**ATP5MF (ATP synthase F(0) complex subunit f, mitochondrial), Sus scrofa**

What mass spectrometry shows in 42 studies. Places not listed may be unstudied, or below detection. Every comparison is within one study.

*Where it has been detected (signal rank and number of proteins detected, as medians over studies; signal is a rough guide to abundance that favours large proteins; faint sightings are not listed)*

• proximal colon — rank 73 of 3500 (1 study)
• ileum — rank 77 of 3300 (1 study)
• cecum — rank 99 of 3500 (1 study)
• duodenum — rank 99 of 3500 (1 study)
• distal colon — rank 100 of 3200 (1 study)
• longissimus dorsi muscle — rank 160 of 5100 (1 study)
• stomach fundus — rank 120 of 2400 (1 study)
• jejunum — rank 140 of 3500 (1 study)
• stomach pylorus — rank 150 of 3000 (1 study)
• caudate nucleus — rank 210 of 5100 (1 study)
• heart left ventricle — rank 160 of 2400 (2 studies, 84 to 230)
• pancreas — rank 380 of 6500 (2 studies, 140 to 620)
• sperm — rank 200 of 1700 (1 study)
• monocyte-derived macrophages — rank 66 of 170 (1 study)
• heart — rank 210 of 1700 (3 studies, 42 to 270)
• sperm — rank 200 of 1500 (2 studies, 160 to 250)
• monocyte-derived macrophages (Sus scrofa with Suid alphaherpesvirus 1) — rank 79 of 200 (1 study)
• left atrium — rank 400 of 5200 (1 study)
• monocyte-derived macrophages (Sus scrofa with African swine fever virus) — rank 98 of 270 (1 study)
• pituitary gland — rank 480 of 6400 (1 study)
• right ventricle — rank 440 of 5000 (1 study)
• cerebral cortex — rank 440 of 4600 (1 study)
• left ventricle — rank 480 of 5000 (1 study)
• right atrium — rank 500 of 5200 (1 study)
• pancreatic ductal organoids — rank 660 of 8300 (1 study)
• retina — rank 150 of 390 (2 studies, 60 to 240)
• skeletal muscle — rank 360 of 2100 (3 studies, 200 to 480)
• kidney — rank 540 of 3300 (1 study)
• lung — rank 670 of 4600 (1 study)
• breast — rank 470 of 2200 (1 study)
• vocal fold — rank 410 of 1600 (1 study)
• artery — rank 540 of 2100 (1 study)
• liver — rank 520 of 1900 (1 study)
• lung — rank 820 of 4200 (2 studies, 200 to 1400)
• granulosa cells — rank 710 of 3100 (1 study)
• glomerulus — rank 470 of 1400 (1 study)
• triceps brachii muscle — rank 400 of 950 (1 study)
• biceps femoris muscle — rank 470 of 910 (1 study)
• liver — rank 620 of 1500 (1 study)
• WSL cells — rank 960 of 3300 (2 studies, 720 to 1200)
• IPEC-J2 cells (Sus scrofa with Salmonella enterica) — rank 790 of 2100 (1 study)
• muscle satellite cells — rank 980 of 2700 (1 study)
• IPEC-J2 cells — rank 1000 of 2000 (1 study)
• skeletal muscle (thigh) — rank 990 of 1700 (1 study)
• lung lower lobe — rank 1400 of 3200 (1 study)
• lung upper lobe — rank 1300 of 2900 (1 study)
• jejunum — rank 910 of 1300 (1 study)
• anterior pituitary cells — rank 2100 of 6400 (1 study)
• airway leukocytes — rank 1300 of 2400 (1 study)
• endometrium — rank 2800 of 5100 (1 study)

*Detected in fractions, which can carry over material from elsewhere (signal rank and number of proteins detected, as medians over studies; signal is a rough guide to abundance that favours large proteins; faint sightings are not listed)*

• stomach, extracellular matrix — rank 86 of 560 (1 study)
• liver, microsomes — rank 190 of 1000 (2 studies, 69 to 300)
• gastric parietal cells, stimulation-associated vesicles — rank 460 of 2400 (1 study)
• breast, decellularized extracellular matrix — rank 350 of 1300 (1 study)
• gastric parietal cells, tubulovesicles — rank 540 of 2400 (1 study)
• artery, decellularized extracellular matrix — rank 610 of 2400 (1 study)

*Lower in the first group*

• DMD exon 52 deletion vs wild type, younger than 1 week, in skeletal muscle of domestic pigs: 2.9-fold (n=4)

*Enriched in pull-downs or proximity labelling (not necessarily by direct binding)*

• VPS39-GFP pull-down vs GFP alone, ASFV-infected, in anti-GFP pull-downs from porcine WSL lung-derived cells expressing VPS39-GFP vs anti-GFP pull-downs from porcine WSL lung-derived cells expressing GFP: quantified only in VPS39 ASFV (n=4)